Mus musculus Hgsnat (Heparan-alpha-glucosaminide N-acetyltransferase)

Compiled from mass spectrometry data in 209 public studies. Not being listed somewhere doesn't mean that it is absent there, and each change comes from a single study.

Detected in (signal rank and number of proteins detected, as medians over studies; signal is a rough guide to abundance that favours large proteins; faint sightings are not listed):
  peritoneal macrophages	rank 340 of 6800 (1 study)
  peritoneal exudate cells	rank 550 of 4700 (1 study)
  splenic red pulp macrophages	rank 1000 of 6400 (1 study)
  liver-recruited macrophages	rank 1200 of 4600 (1 study)
  cultured microglia	rank 1600 of 7000 (1 study)
  gonadal white adipocytes	rank 1800 of 7600 (1 study)
  mast cells	rank 1700 of 6600 (1 study)
  cortical thymic epithelial cells	rank 1200 of 2900 (1 study)
  peritoneal mast cells	rank 1500 of 4700 (1 study)
  hepatoma cells	rank 2000 of 8600 (1 study)
  podocytes	rank 1700 of 5500 (2 studies, 1200 to 2100)
  nucleus pulposus	rank 1500 of 4300 (1 study)
  bone marrow-derived macrophages	rank 1800 of 6200 (7 studies, 820 to 3900)
  alveolar macrophages	rank 1500 of 4000 (1 study)
  spinal cord macrophages	rank 2300 of 8400 (1 study)
  preosteoclasts	rank 1900 of 5600 (1 study)
  bone marrow inflammatory monocytes	rank 2100 of 6700 (1 study)
  superior mesenteric artery	rank 1300 of 2400 (1 study)
  kidney tubules	rank 2100 of 6100 (2 studies, 1900 to 2200)
  MIN6 cells	rank 2500 of 8300 (1 study)
  B16 cells	rank 2000 of 5600 (1 study)
  lung neutrophils	rank 1800 of 4200 (1 study)
  visceral adipose tissue	rank 2700 of 8700 (1 study)
  subcutaneous adipose tissue	rank 2700 of 8700 (1 study)
  glomeruli	rank 2900 of 9700 (1 study)
  liver sinusoidal endothelial cells	rank 2500 of 6500 (1 study)
  IMG microglial cells	rank 2900 of 7700 (2 studies, 2600 to 3200)
  embryonic fibroblasts	rank 2700 of 6500 (11 studies, middle half 2600 to 3200)
  bone marrow-derived dendritic cells	rank 1900 of 3200 (1 study)
  immortalized macrophages	rank 2400 of 4900 (1 study)
  kidney glomerulus	rank 3300 of 8800 (1 study)
  brown adipose tissue	rank 3000 of 7000 (2 studies, 2600 to 3300)
  primary hepatocytes	rank 2500 of 4900 (2 studies, 2000 to 3000)
  testis	rank 3000 of 7200 (5 studies, 1200 to 5100)
  pancreatic islets	rank 3300 of 8500 (2 studies, 1800 to 4800)
  reprogrammed hepatocytes	rank 2200 of 3800 (1 study)
  natural killer cells	rank 2400 of 4600 (2 studies, 2000 to 2900)
  B16-F10 cells	rank 3100 of 7400 (1 study)
  glomerulus	rank 2400 of 4200 (3 studies, 1400 to 2600)
  C2C12 cells	rank 3000 of 6100 (2 studies, 2500 to 3400)
  microglia	rank 3100 of 6500 (6 studies, 280 to 4400)
  epididymal white adipose tissue	rank 3200 of 6700 (2 studies, 3100 to 3300)
  spleen	rank 3500 of 8100 (7 studies, 2900 to 4800)
  NCU10K cells	rank 2300 of 3600 (1 study)
  naive CD4+ T cells	rank 2600 of 4500 (1 study)
  cancer-associated fibroblasts	rank 2900 of 5500 (1 study)
  immortalized bone marrow-derived macrophages	rank 2900 of 5400 (2 studies, 2200 to 3500)
  paw skin	rank 3300 of 6900 (2 studies, 3200 to 3400)
  liver	rank 3000 of 5700 (43 studies, middle half 2400 to 3500)
  γδT17 cells	rank 3100 of 6100 (1 study)
  ovary	rank 3300 of 6900 (2 studies, 2700 to 3900)
  thymus	rank 3600 of 7900 (2 studies, 3000 to 4200)
  osteoclasts	rank 2400 of 3400 (1 study)
  brain	rank 3500 of 7300 (4 studies, 2100 to 6500)
  kidney	rank 3200 of 6000 (15 studies, middle half 2900 to 3500)
  lung tumor	rank 3100 of 5500 (1 study)
  mini-oocytes	rank 3200 of 6000 (1 study)
  bone marrow neutrophils	rank 2700 of 4100 (2 studies, 2600 to 2800)
  subcutaneous white adipose tissue	rank 3300 of 6100 (3 studies, 2500 to 3400)
  gonadal adipose tissue	rank 3400 of 6400 (1 study)
  RAW264.7 cells	rank 3100 of 5300 (3 studies, 3000 to 4200)
  bone marrow	rank 3700 of 7600 (2 studies, 3200 to 4200)
  tenocytes	rank 3400 of 6200 (1 study)
  pancreatic cancer cells	rank 3600 of 7100 (1 study)
  primary myoblasts	rank 2800 of 4100 (1 study)
  Neuro-2a cells	rank 3700 of 7200 (2 studies, 3000 to 4400)
  dorsal root ganglion	rank 4200 of 8800 (2 studies, 3700 to 4700)
  small intestine epithelium	rank 3200 of 4900 (1 study)
  blood myeloid cells	rank 3500 of 6000 (1 study)
  blood progenitor cells	rank 4100 of 8300 (1 study)
  MutuDC cells	rank 3700 of 6400 (1 study)
  intestinal epithelial cells	rank 3900 of 7300 (1 study)
  fibroblasts	rank 4100 of 7900 (1 study)
  colon	rank 4300 of 8800 (3 studies, 3100 to 6100)
  CD4+ T cells	rank 3900 of 7200 (4 studies, 3200 to 4600)
  hepatocytes	rank 3900 of 7100 (2 studies, 3100 to 4700)
  cardiac outflow tract	rank 3600 of 6200 (1 study)
  lung	rank 3900 of 7000 (9 studies, middle half 3400 to 4100)
  Hepa 1-6 cells	rank 4100 of 7800 (1 study)
  adipose tissue	rank 3800 of 6500 (1 study)
  lung adenocarcinoma cells	rank 3500 of 5500 (1 study)
  NIH-3T3 cells	rank 4000 of 6800 (2 studies, 3300 to 4600)
  thoracic aorta	rank 4300 of 7900 (1 study)
  skin fibroblasts	rank 3600 of 5400 (1 study)
  stomach	rank 4300 of 7700 (2 studies, 4100 to 4600)
  brain endothelial cells	rank 4200 of 7200 (1 study)
  muscle stem cells	rank 4100 of 6900 (1 study)
  CD8+ T cells	rank 4100 of 6900 (5 studies, 2700 to 5000)
  colon epithelium (Mus musculus with Citrobacter rodentium)	rank 4000 of 6300 (1 study)
  large intestine	rank 4300 of 7300 (1 study)
  pancreatic epithelial cells	rank 3700 of 5400 (1 study)
  cortex	rank 4100 of 6700 (1 study)
  sciatic nerve	rank 4300 of 7100 (2 studies)
  distal colon	rank 4000 of 6000 (1 study)
  BV-2 cells	rank 4700 of 8100 (1 study)
  Ba/F3 cells	rank 4000 of 5700 (1 study)
  spinal cord stem cell cultures	rank 4700 of 7700 (1 study)
  hippocampus	rank 4500 of 6800 (1 study)
  small intestine	rank 4700 of 6900 (1 study)
  colon epithelial cells	rank 5100 of 7700 (1 study)
  retina	rank 5000 of 7300 (1 study)
  primary neurons	rank 6200 of 9200 (1 study)

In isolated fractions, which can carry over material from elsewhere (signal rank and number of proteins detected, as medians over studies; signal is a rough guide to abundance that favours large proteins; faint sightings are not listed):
  testis, extracellular vesicles	rank 91 of 500 (1 study)
  B16-F1 cells, extracellular vesicles	rank 200 of 1500 (1 study)
  bone marrow, membranes	rank 630 of 8500 (1 study)
  B16-F10 cells, extracellular vesicles	rank 270 of 1500 (1 study)
  brain endothelial cells, extracellular vesicles	rank 590 of 4900 (1 study)
  B16-F10 cells, protein aggregates	rank 380 of 1400 (1 study)
  B16-F1R2 cells, extracellular vesicles	rank 420 of 1500 (1 study)
  bone marrow-derived macrophages, phagosomes	rank 530 of 2100 (1 study)
  RAW264.7 cells, phagosomes	rank 620 of 2800 (1 study)

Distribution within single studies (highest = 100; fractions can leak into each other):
  kidney 100, liver 96, brain 39
  cultured microglia 100, microglia 9, BV-2 cells 9
  liver 100, kidney 98, brain 50
  paw skin 100, dorsal root ganglion 88, sciatic nerve 47, dorsal spinal cord 41
  fractions of 4T1 cells: motile vesicles 100, 2800 g pellet 51, small extracellular vesicles 48, blebbisomes 41, down to large extracellular vesicles 27

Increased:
  Compound 27 Elovl1 inhibitor (5 days) vs vehicle [cytoplasmic fraction of bone marrow cells from INR leukemic mice co-cultured with bone marrow endothelial cells]: 2.2-fold (n=3)
  Compound 27 Elovl1 inhibitor (7 days) vs vehicle [membrane fraction of bone marrow cells from INR leukemic mice co-cultured with bone marrow endothelial cells]: 1.6-fold (n=3)
  CYLD-deficient vs wild-type, day 3 of reprogramming [mouse embryonic fibroblasts and early iPSC colonies during reprogramming with Yamanaka factors]: 1.8-fold (n=3)
  Ctu1 knockout vs control, both with 50 nM rapamycin [mouse EPP2 pancreatic cancer cells with doxycycline-induced Cas9]: 1.5-fold (n=5)
  Elp3 knockout vs control, both with 50 nM rapamycin [mouse EPP2 pancreatic cancer cells with doxycycline-induced Cas9]: 1.7-fold (n=5)
  6-AN/Cys@ZIF-8 (24 h) vs untreated [mouse Hepa1-6 hepatoma cells]: 2.7-fold (n=4)
  day 4 neutrophils vs day 0 progenitors, control cells [neutrophils differentiated from mouse Hoxb8 cells for 4 days vs mouse Hoxb8 cell-derived progenitors, before differentiation]: 4.6-fold (n=3)
  DEN-induced tumor vs saline-treated liver [mitochondria isolated from liver of adult C3H/HeJ mice]: 2.2-fold (n=8)
  DEN-induced tumor vs nontumor tissue of DEN-treated mice [mitochondria isolated from liver of adult C3H/HeJ mice]: 1.8-fold (n=9)
  Apc/Smad4 intestinal cancer cachexia vs wild-type littermates, females [liver of C57BL/6N-background mice]: 2-fold (n=2)
  Apc/Smad4 intestinal cancer cachexia vs wild-type littermates, males [liver of C57BL/6N-background mice]: 2-fold (n=2)
  450 mOsm/l medium vs 350 mOsm/l control, both at 37 °C [quiescent primary lung fibroblasts from mice, grown to confluence in culture]: 1.6-fold (n=2)
  32 °C vs 37 °C, both in 350 mOsm/l medium [quiescent primary lung fibroblasts from mice, grown to confluence in culture]: 1.7-fold (n=2)
  cerulein-induced acute pancreatitis vs sham [pancreas of mice]: 1.6-fold (n=6)
  beta-cell Vps41 knockout vs floxed control [pancreatic islets of female mice]: 2.2-fold (n=3)
  24 h 2D culture of primary hepatocytes vs whole liver [primary hepatocytes isolated from liver of adult male C57BL/6NTac mice and 2D-cultured vs liver of adult male C57BL/6NTac mice]: quantified only in Cultured 24 h (n=8)
  hypoxia vs normoxia, wild type [murine T cells]: 1.6-fold (n=4)

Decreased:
  activated vs naive [primary B cells from mouse lymph nodes]: 1.9-fold (n=3)
  anti-IgM (40 h) vs naive [B cells purified from lymph nodes of adult C57BL/6 mice]: 1.6-fold (n=3)
  anti-IgM + anti-CD40 (40 h) vs naive [B cells purified from lymph nodes of adult C57BL/6 mice]: 1.9-fold (n=3)
  anti-IgM + IL-4 (40 h) vs naive [B cells purified from lymph nodes of adult C57BL/6 mice]: 1.6-fold (n=3)
  Emc3 knockout vs floxed control [brown adipose tissue of mice]: 2.2-fold (n=3)
  CD3/CD28 stimulation for 48 h vs not stimulated, Foxk1 knockout [CD8+ T cells from wild-type mice]: 2.1-fold (n=4)
  Kdm5b knockout pool vs wild type, both with 50 mM ethanol for 24 h [immortalized adult-derived mouse microglial (IMG) cells]: 1.7-fold (n=3)
  Kdm5b knockout pool vs wild type, both with LPS for 24 h [immortalized adult-derived mouse microglial (IMG) cells]: 2-fold (n=3)
  extracellular Kdo2-lipid A (1 ng/mL, 24 h) vs untreated [immortalized bone-marrow-derived macrophages from mice]: 1.9-fold (n=3)
  LPS (6 h) vs untreated, in MARCKS knockout cells [immortalized mouse macrophages with CRISPR MARCKS knockout]: 1.9-fold (n=3)
  LPS (24 h) vs untreated, in MARCKS knockout cells [immortalized mouse macrophages with CRISPR MARCKS knockout]: 2.2-fold (n=3)
  high-fat diet vs low-fat diet [liver of mice]: 1.5-fold (n=5)
  osmotic stress (sucrose 450 mosm/L, 24 h) vs control medium, both mock transfected [mouse embryonic fibroblast (MEF) cells]: 3.2-fold (n=5)
  smooth muscle-specific LRP1 knockout vs wild type [superior mesenteric artery of 14-week-old mice]: quantified only in wild type (n=4)

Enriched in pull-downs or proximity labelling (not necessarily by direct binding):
  LysoTag lysosome IP vs mock IP, wild-type VPS35 [anti-HA pull-downs from immortalized mouse embryonic fibroblasts]: 16-fold (n=6)
  LysoTag lysosome IP vs mock IP, VPS35 D620N [anti-HA pull-downs from immortalized mouse embryonic fibroblasts]: 21-fold (n=6)
  LysoTag lysosome IP vs mock IP [anti-HA pull-downs from homozygous VPS35 D620N knock-in mouse embryonic fibroblasts]: 10-fold (n=6)
  TMEM192-3xHA Lyso-IP vs TMEM192-2xFlag control IP [lysosomal immunoprecipitates from doxycycline-inducible Cas9 mouse embryonic fibroblasts expressing TMEM192 tags]: 2.3-fold (n=4)
  HRP-coated E. coli phagosome labeling vs unlabeled E. coli control [phagosome lumen proximity-labeling pull-downs from immortalized mouse bone marrow-derived macrophages]: 3.1-fold (n=3)
  hydroxylamine-treated vs no-hydroxylamine control, untreated cells [acyl-biotin exchange pull-downs from immortalized mouse bone marrow-derived macrophages]: quantified only in untreated HA+ (n=3)
  hydroxylamine-treated vs no-hydroxylamine control, LPS-stimulated cells [acyl-biotin exchange pull-downs from immortalized mouse bone marrow-derived macrophages]: quantified only in LPS HA+ (n=3)
  LysoTag (L+) lysosome IP vs control (L-) IP [lysosome immunoprecipitates from liver of adult mice]: 74-fold (n=3)
  TMEM192-3xHA anti-HA LysoIP vs untagged background, cells without human APOE [anti-HA lysosome immunoprecipitates from mouse Neuro-2a neuroblastoma cells]: 8.4-fold (n=3)
  TMEM192-3xHA anti-HA LysoIP vs untagged background, cells expressing human APOE3 [anti-HA lysosome immunoprecipitates from mouse Neuro-2a neuroblastoma cells]: 13-fold (n=3)
  TMEM192-3xHA anti-HA LysoIP vs untagged background, cells expressing human APOE4 [anti-HA lysosome immunoprecipitates from mouse Neuro-2a neuroblastoma cells]: 20-fold (n=3)

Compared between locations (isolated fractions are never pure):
  MoVes vs small EVs [extracellular vesicles from mouse 4T1 breast cancer cells]: 2.2-fold higher (n=3)
  MoVes vs large EVs [extracellular vesicles from mouse 4T1 breast cancer cells]: 3.2-fold higher (n=3)
  cTECs vs mTECs [Mus musculus]: 1.5-fold higher (n=3)
  dorsal spinal cord vs dorsal root ganglia [Mus musculus]: 2.1-fold lower (n=6)
  kidney vs brain [Mus musculus]: 2.5-fold higher (n=2)
  kidney vs brain [Mus musculus]: 1.9-fold higher (n=2)
  liver vs brain [Mus musculus]: 2.5-fold higher (n=2)
  liver vs brain [Mus musculus]: 2-fold higher (n=2)
  sorted mast cells vs total peritoneal exudate cells [Mus musculus]: 2.5-fold lower (n=6)
  podocytes vs endothelial cells [Mus musculus]: quantified only in podocyte (n=5)

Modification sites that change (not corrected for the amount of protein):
  S234 phosphorylation (Q3UDW8): dexamethasone vs untreated, both insulin-stimulated [mouse 3T3-L1 adipocytes differentiated in culture]: 2.9-fold lower (n=4)
  S234 phosphorylation (Q3UDW8): human ULK1 re-expression vs vector control, both starved in HBSS [ULK1/ULK2 double knockout mouse embryonic fibroblasts]: 13-fold higher (n=5)
  S238 phosphorylation (Q3UDW8): insulin stimulation vs no insulin, both untreated [3T3-L1 adipocytes differentiated in culture from fibroblasts]: 1.7-fold higher (n=4)
  S238 phosphorylation (Q3UDW8): insulin (100 nM, 10 min) vs no insulin, in control cells [mouse 3T3-L1 adipocytes differentiated in culture]: 1.7-fold higher (n=6)
  S238 phosphorylation (Q3UDW8): insulin (100 nM, 10 min) vs no insulin, in dexamethasone-treated cells [mouse 3T3-L1 adipocytes differentiated in culture]: 1.7-fold higher (n=4)
  S238 phosphorylation (Q3UDW8): insulin (100 nM, 10 min) vs no insulin, in MPQ-treated cells [mouse 3T3-L1 adipocytes differentiated in culture]: 1.5-fold higher (n=4)
  S238 phosphorylation (Q3UDW8): chronic insulin vs untreated, both insulin-stimulated [mouse 3T3-L1 adipocytes differentiated in culture]: 3.4-fold lower (n=4); this study has 2 more such comparisons
  S238 phosphorylation (Q3UDW8): HBSS starvation (1 h) vs fed DMEM, in ULK1-re-expressing cells [ULK1/ULK2 double knockout mouse embryonic fibroblasts]: 1.6-fold lower (n=5)
  S238 phosphorylation (Q3UDW8): 450 mOsm/l medium vs 350 mOsm/l control, both at 37 °C [quiescent primary lung fibroblasts from mice, grown to confluence in culture]: 1.6-fold higher (n=2)